Xenopus tropicalis epcam (Epithelial cell adhesion molecule)

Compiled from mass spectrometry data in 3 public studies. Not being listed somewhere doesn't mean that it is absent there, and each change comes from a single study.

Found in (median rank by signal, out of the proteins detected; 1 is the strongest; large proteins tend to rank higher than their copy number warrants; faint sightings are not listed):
stratum corneum: rank 39 of 290 (1 study)
toe tip: rank 400 of 2300 (1 study)
toe tip with claw: rank 480 of 2100 (1 study)
back skin: rank 630 of 2100 (1 study)
embryo: rank 770 of 1900 (1 study)